Title: Ceramides and sphingoid bases in spinal cord myelin of postnatal day 21 wild-type mice

Myelin was purified by subcellular fractionation from the spinal cords of wild-type mice at postnatal day 21, a time of active myelination. A targeted LC-MS/MS panel measured ceramides with different fatty acid chains, along with sphingosine, sphinganine and sphingosine-1-phosphate (S1P). Ceramides are the backbone of galactocerebroside, sulfatide and sphingomyelin, the sphingolipids that make myelin distinctive. These wild-type animals were the controls in a study of mice lacking the protease-activated receptors PAR1 or PAR2.

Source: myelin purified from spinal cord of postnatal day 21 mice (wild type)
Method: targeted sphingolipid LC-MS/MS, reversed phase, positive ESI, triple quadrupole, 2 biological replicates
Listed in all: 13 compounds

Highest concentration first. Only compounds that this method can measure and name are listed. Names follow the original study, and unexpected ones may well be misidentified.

Cer 18:1;O2/18:0
Cer 18:1;O2/24:1
Cer 18:1;O2/22:0
Cer 18:1;O2/20:0
Cer 18:1;O2/24:0
Cer 18:0;O2/18:0
S1P
Cer 18:1;O2/16:0
Sphingosine
Sphinganine
Cer 18:1;O2/18:1
Cer 18:1;O2/14:0
Cer 18:0;O2/16:0

Ceramide with a stearoyl (18:0) chain leads this panel, followed by the very-long-chain species with 24:1 and 22:0 chains, which fits the long acyl chains typical of myelin sphingolipids. Dihydroceramides (18:0;O2 backbone) and the free sphingoid bases are minor.